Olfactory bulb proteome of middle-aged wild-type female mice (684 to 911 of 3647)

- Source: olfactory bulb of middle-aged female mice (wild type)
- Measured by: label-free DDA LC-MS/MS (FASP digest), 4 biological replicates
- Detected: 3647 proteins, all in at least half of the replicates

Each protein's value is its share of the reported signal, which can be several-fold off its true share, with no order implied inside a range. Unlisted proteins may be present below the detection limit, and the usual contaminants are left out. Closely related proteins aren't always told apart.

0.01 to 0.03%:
symbol,accession,description
1110002E22Rik,E0CYV9,Uncharacterized protein C4orf54 homolog
Acaa1a/Acaa1b,Q921H8,"3-ketoacyl-CoA thiolase A, peroxisomal"
Acan,Q61282,Aggrecan core protein
Actr1b,Q8R5C5,Beta-centractin
Afdn,Q9QZQ1,Afadin
Ahcyl1,Q80SW1,S-adenosylhomocysteine hydrolase-like protein 1
Aif1l,Q9EQX4,Allograft inflammatory factor 1-like
Akr1b1,P45376,Aldo-keto reductase family 1 member B1
Aldh7a1,Q9DBF1,Alpha-aminoadipic semialdehyde dehydrogenase
Ank1,Q02357,Ankyrin-1
Anxa6,P14824,Annexin A6
Ap3b2,Q9JME5,AP-3 complex subunit beta-2
Appl1,Q8K3H0,DCC-interacting protein 13-alpha
Arfgap1,Q9EPJ9,ADP-ribosylation factor GTPase-activating protein 1
Arhgef2,Q60875,Rho guanine nucleotide exchange factor 2
Arpc1a,Q9R0Q6,Actin-related protein 2/3 complex subunit 1A
Arpc4,P59999,Actin-related protein 2/3 complex subunit 4
Atp5pf,P97450,"ATP synthase peripheral stalk subunit F6, mitochondrial"
Bles03,Q8VD62,UPF0696 protein C11orf68 homolog
Brsk1,Q5RJI5,Serine/threonine-protein kinase BRSK1
C2cd2l,Q80X80,Phospholipid transfer protein C2CD2L
Cacybp,Q9CXW3,Calcyclin-binding protein
Cadm3,Q99N28,Cell adhesion molecule 3
Cap2,Q9CYT6,Adenylyl cyclase-associated protein 2
Capn2,O08529,Calpain-2 catalytic subunit
Capza1,P47753,F-actin-capping protein subunit alpha-1
Cavin1,O54724,Caveolae-associated protein 1
Ccar2,Q8VDP4,Cell cycle and apoptosis regulator protein 2
Cdc37,Q61081,Hsp90 co-chaperone Cdc37
Cdh2,P15116,Cadherin-2
Cdk5,P49615,Cyclin-dependent kinase 5
Chchd6,Q91VN4,MICOS complex subunit Mic25
Ckap5,A2AGT5,Cytoskeleton-associated protein 5
Cldn9,Q9Z0S7,Claudin-9
Cnn3,Q9DAW9,Calponin-3
Cops8,Q8VBV7,COP9 signalosome complex subunit 8
Coro7,Q9D2V7,Coronin-7
Cpne4,Q8BLR2,Copine-4
Cpsf6,Q6NVF9,Cleavage and polyadenylation specificity factor subunit 6
Crmp1,Q6P1J1,Dihydropyrimidinase-related protein 1
Csdc2,Q91YQ3,Cold shock domain-containing protein C2
Csnk2b,P67871,Casein kinase II subunit beta
Cttnbp2,B9EJA2,Cortactin-binding protein 2
Dbi,P31786,Acyl-CoA-binding protein
Ddx3x/D1Pas1,Q62167,ATP-dependent RNA helicase DDX3X
Dlg3,P70175,Disks large homolog 3
Dlgap1,Q9D415,Disks large-associated protein 1
Dnaja2,Q9QYJ0,DnaJ homolog subfamily A member 2
Dnajc6,Q80TZ3,Auxilin
Dusp3,Q9D7X3,Dual specificity protein phosphatase 3
Dync1i2,O88487,Cytoplasmic dynein 1 intermediate chain 2
Dync1li2,Q6PDL0,Cytoplasmic dynein 1 light intermediate chain 2
Echs1,Q8BH95,"Enoyl-CoA hydratase, mitochondrial"
Eif3a,P23116,Eukaryotic translation initiation factor 3 subunit A
Eif3c,Q8R1B4,Eukaryotic translation initiation factor 3 subunit C
Eif3d,O70194,Eukaryotic translation initiation factor 3 subunit D
Eif4a3,Q91VC3,Eukaryotic initiation factor 4A-III
Eif4b,Q8BGD9,Eukaryotic translation initiation factor 4B
Eif5a,P63242,Eukaryotic translation initiation factor 5A-1
Elavl1,P70372,ELAV-like protein 1
Eprs1,Q8CGC7,Bifunctional glutamate/proline--tRNA ligase
Etfdh,Q921G7,"Electron transfer flavoprotein-ubiquinone oxidoreductase, mitochondrial"
Fahd2a,Q3TC72,"Oxaloacetate tautomerase Fahd2a, mitochondrial"
Fbxo2,Q80UW2,F-box only protein 2
Fkbp8,O35465,Peptidyl-prolyl cis-trans isomerase FKBP8
G6pdx,Q00612,Glucose-6-phosphate 1-dehydrogenase X
Galnt2,Q6PB93,Polypeptide N-acetylgalactosaminyltransferase 2
Gdap1,O88741,Ganglioside-induced differentiation-associated protein 1
Gipc1,Q9Z0G0,PDZ domain-containing protein GIPC1
Glod4,Q9CPV4,Glyoxalase domain-containing protein 4
Gls,D3Z7P3,"Glutaminase kidney isoform, mitochondrial"
Gnai1,B2RSH2,Guanine nucleotide-binding protein G(i) subunit alpha-1
Hadhb,Q99JY0,"Trifunctional enzyme subunit beta, mitochondrial"
Hapln1,Q9QUP5,Hyaluronan and proteoglycan link protein 1
Hcfc1,Q61191,Host cell factor 1
Hint2,Q9D0S9,Adenosine 5'-monophosphoramidase HINT2
Hist2h2aa1/H2ac20,Q6GSS7,Histone H2A type 2-A
Hnrnph1,O35737,Heterogeneous nuclear ribonucleoprotein H
Hnrnpr,F7B5B5,Heterogeneous nuclear ribonucleoprotein Q
Hspg2,Q05793,Basement membrane-specific heparan sulfate proteoglycan core protein
Hycc1,Q6P9N1,Hyccin
Idh2,P54071,"Isocitrate dehydrogenase [NADP], mitochondrial"
Ilf2,Q9CXY6,Interleukin enhancer-binding factor 2
Ilf3,Q9Z1X4,Interleukin enhancer-binding factor 3
Immt,Q8CAQ8,MICOS complex subunit Mic60
Inpp5j,P59644,"Phosphatidylinositol 4,5-bisphosphate 5-phosphatase A"
Itpa,Q9D892,Inosine triphosphate pyrophosphatase
Itsn1,Q9Z0R4,Intersectin-1
Jpt1,P97825,Jupiter microtubule associated homolog 1
Kbtbd11,Q8BNW9,Kelch repeat and BTB domain-containing protein 11
Kcnab2,P62482,Voltage-gated potassium channel subunit beta-2
Kdm3b,Q6ZPY7,Lysine-specific demethylase 3B
Kgd4,Q9CQX8,Alpha-ketoglutarate dehydrogenase component 4
Klc1,O88447,Kinesin light chain 1
Kng2,Q6S9I0,Kininogen 2
Kras,P32883,GTPase KRas
Letm1,Q9Z2I0,Mitochondrial proton/calcium exchanger protein
Lrrc47,Q505F5,Leucine-rich repeat-containing protein 47
Lrrfip2,Q91WK0,Leucine-rich repeat flightless-interacting protein 2
Lsm12,Q9D0R8,Protein LSM12
Lsm5,P62322,U6 snRNA-associated Sm-like protein LSm5
Lta4h,P24527,Leukotriene A-4 hydrolase
Mal2,Q8BI08,Protein MAL2
Map2k1,P31938,Dual specificity mitogen-activated protein kinase kinase 1
Map2k4,P47809,Dual specificity mitogen-activated protein kinase kinase 4
Map7d2,A2AG50,MAP7 domain-containing protein 2
Mapk8ip3,Q9ESN9,C-Jun-amino-terminal kinase-interacting protein 3
Mapt,P10637,Microtubule-associated protein tau
Mat2a,Q3THS6,S-adenosylmethionine synthase isoform type-2
Mecr,Q9DCS3,"Enoyl-[acyl-carrier-protein] reductase, mitochondrial"
Mlf2,Q99KX1,Myeloid leukemia factor 2
Mtcl3,Q6NZL0,Microtubule cross-linking factor 3
Mtfr1l,Q9CWE0,Mitochondrial fission regulator 1-like
Mthfd1,Q922D8,"C-1-tetrahydrofolate synthase, cytoplasmic"
Mtus2,Q3UHD3,Microtubule-associated tumor suppressor candidate 2 homolog
Myg1,Q9JK81,MYG1 exonuclease
Myh14,Q6URW6,Myosin-14
Myo18a,Q9JMH9,Unconventional myosin-XVIIIa
Nap1l1,P28656,Nucleosome assembly protein 1-like 1
Nars1,Q8BP47,"Asparagine--tRNA ligase, cytoplasmic"
Naxd,Q9CZ42,ATP-dependent (S)-NAD(P)H-hydrate dehydratase
Ndrg3,Q9QYF9,Protein NDRG3
Ndufa3,Q9CQ91,NADH dehydrogenase [ubiquinone] 1 alpha subcomplex subunit 3
Ndufb10,Q9DCS9,NADH dehydrogenase [ubiquinone] 1 beta subcomplex subunit 10
Ndufb9,Q9CQJ8,NADH dehydrogenase [ubiquinone] 1 beta subcomplex subunit 9
Ndufs2,Q91WD5,"NADH dehydrogenase [ubiquinone] iron-sulfur protein 2, mitochondrial"
Ndufs6,P52503,"NADH dehydrogenase [ubiquinone] iron-sulfur protein 6, mitochondrial"
Ndufv2,Q9D6J6,"NADH dehydrogenase [ubiquinone] flavoprotein 2, mitochondrial"
Ndufv3,Q3U422,NADH:ubiquinone oxidoreductase core subunit V3
Nrxn3,Q6P9K9,Neurexin-3
Nudt21,Q9CQF3,Cleavage and polyadenylation specificity factor subunit 5
Numa1,E9Q7G0,Nuclear mitotic apparatus protein 1
Oat,P29758,"Ornithine aminotransferase, mitochondrial"
Ociad2,Q9D8W7,OCIA domain-containing protein 2
Oscp1,Q8BHW2,Protein OSCP1
P4hb,P09103,Protein disulfide-isomerase
Pabpc1,P29341,Polyadenylate-binding protein 1
Pacs1,Q8K212,Phosphofurin acidic cluster sorting protein 1
Pafah1b2,Q61206,Platelet-activating factor acetylhydrolase IB subunit alpha2
Pafah1b3,Q61205,Platelet-activating factor acetylhydrolase IB subunit alpha1
Paics,Q9DCL9,Bifunctional phosphoribosylaminoimidazole carboxylase/phosphoribosylaminoimidazole succinocarboxamide synthetase
Pccb,Q99MN9,"Propionyl-CoA carboxylase beta chain, mitochondrial"
Pck2,Q8BH04,"Phosphoenolpyruvate carboxykinase [GTP], mitochondrial"
Pgrmc1,O55022,Membrane-associated progesterone receptor component 1
Phf24,Q80TL4,PHD finger protein 24
Pin1,Q9QUR7,Peptidyl-prolyl cis-trans isomerase NIMA-interacting 1
Pip4k2b,Q80XI4,Phosphatidylinositol 5-phosphate 4-kinase type-2 beta
Pitpnm1,O35954,Membrane-associated phosphatidylinositol transfer protein 1
Plpp3,Q99JY8,Phospholipid phosphatase 3
Plppr4,Q7TME0,Phospholipid phosphatase-related protein type 4
Pnpo,Q91XF0,Pyridoxine-5'-phosphate oxidase
Ppfia2,Q8BSS9,Liprin-alpha-2
Ppid,Q9CR16,Peptidyl-prolyl cis-trans isomerase D
Ppif,Q99KR7,"Peptidyl-prolyl cis-trans isomerase F, mitochondrial"
Ppme1,Q8BVQ5,Protein phosphatase methylesterase 1
Ppp1cb,P62141,Serine/threonine-protein phosphatase PP1-beta catalytic subunit
Ppp1r1a,Q9ERT9,Protein phosphatase 1 regulatory subunit 1A
Ppp2r5e,Q61151,Serine/threonine-protein phosphatase 2A 56 kDa regulatory subunit epsilon isoform
Ppp3cb,P48453,Serine/threonine-protein phosphatase 2B catalytic subunit beta isoform
Ppp5c,Q60676,Serine/threonine-protein phosphatase 5
Prkar1a,Q9DBC7,cAMP-dependent protein kinase type I-alpha regulatory subunit
Prkar2a,P12367,cAMP-dependent protein kinase type II-alpha regulatory subunit
Prp4k,Q61136,Serine/threonine-protein kinase PRP4 homolog
Prpf19,Q99KP6,Pre-mRNA-processing factor 19
Prrt2,E9PUL5,Proline-rich transmembrane protein 2
Psmc2,P46471,26S proteasome regulatory subunit 7
Psmc4,P54775,26S proteasome regulatory subunit 6B
Psmd9,Q9CR00,26S proteasome non-ATPase regulatory subunit 9
Pycr3,Q9DCC4,Pyrroline-5-carboxylate reductase 3
Pygm,Q9WUB3,"Glycogen phosphorylase, muscle form"
Q3TQI7,Q3TQI7,Splicing factor C9orf78 homolog
Qki,Q9QYS9,KH domain-containing RNA-binding protein QKI
Rab14,Q91V41,Ras-related protein Rab-14
Rab5c,P35278,Ras-related protein Rab-5C
Reep5,G3X8R0,Receptor expression-enhancing protein
Rida,P52760,2-iminobutanoate/2-iminopropanoate deaminase
Rpl13a,P19253,Large ribosomal subunit protein uL13
Rpl21,O09167,Large ribosomal subunit protein eL21
Rpl36,P47964,Large ribosomal subunit protein eL36
Rps12,P63323,Small ribosomal subunit protein eS12
Rps19,Q9CZX8,Small ribosomal subunit protein eS19
Rps23,P62267,Small ribosomal subunit protein uS12
Rufy3,Q9D394,Protein RUFY3
S100a5,P63084,Protein S100-A5
Sae1,Q9R1T2,SUMO-activating enzyme subunit 1
Safb,D3YXK2,Scaffold attachment factor B1
Sars1,P26638,"Serine--tRNA ligase, cytoplasmic"
Sec22b,O08547,Vesicle-trafficking protein SEC22b
Sh3bgrl2,Q8BG73,SH3 domain-binding glutamic acid-rich-like protein 2
Shank1,D3YZU1,SH3 and multiple ankyrin repeat domains protein 1
Shank2,Q80Z38,SH3 and multiple ankyrin repeat domains protein 2
Slc12a2,P55012,Solute carrier family 12 member 2
Slc2a3,P32037,"Solute carrier family 2, facilitated glucose transporter member 3"
Slc4a1,P04919,Band 3 anion transport protein
Slirp,Q9D8T7,"SRA stem-loop-interacting RNA-binding protein, mitochondrial"
Smap1,Q91VZ6,Stromal membrane-associated protein 1
Smc1a,Q9CU62,Structural maintenance of chromosomes protein 1A
Snd1,Q78PY7,Staphylococcal nuclease domain-containing protein 1
Snrpa,Q62189,U1 small nuclear ribonucleoprotein A
Snrpd1,P62315,Small nuclear ribonucleoprotein Sm D1
Snrpd2,P62317,Small nuclear ribonucleoprotein Sm D2
Snta1,Q61234,Alpha-1-syntrophin
Snw1,Q9CSN1,SNW domain-containing protein 1
Snx2,Q9CWK8,Sorting nexin-2
Sptbn4,E9PX29,Spectrin beta chain
Srsf1,Q6PDM2,Serine/arginine-rich splicing factor 1
Stx12,Q9ER00,Syntaxin-12
Sugt1,Q9CX34,Protein SGT1 homolog
Sumo2/Sumo3,P61957,Small ubiquitin-related modifier 2
Synpo,Q8CC35,Synaptopodin
Tagln3,Q9R1Q8,Transgelin-3
Tbc1d10b,Q8BHL3,TBC1 domain family member 10B
Tbca,P48428,Tubulin-specific chaperone A
Thumpd1,Q99J36,THUMP domain-containing protein 1
Tjp1,P39447,Tight junction protein 1
Tln1,P26039,Talin-1
Tnik,P83510,Traf2 and NCK-interacting protein kinase
Tppp3,Q9CRB6,Tubulin polymerization-promoting protein family member 3
Trim2,Q9ESN6,Tripartite motif-containing protein 2
Trim9,Q8C7M3,E3 ubiquitin-protein ligase TRIM9
Tuba8,Q9JJZ2,Tubulin alpha-8 chain
Uba2,Q9Z1F9,SUMO-activating enzyme subunit 2
Ube2n,P61089,Ubiquitin-conjugating enzyme E2 N
Ube2o,Q6ZPJ3,(E3-independent) E2 ubiquitin-conjugating enzyme UBE2O
Vars1,Q9Z1Q9,Valine--tRNA ligase
Wdr13,Q91V09,WD repeat-containing protein 13
Zc3h11a,Q6NZF1,Zinc finger CCCH domain-containing protein 11A
Zranb2,Q9R020,Zinc finger Ran-binding domain-containing protein 2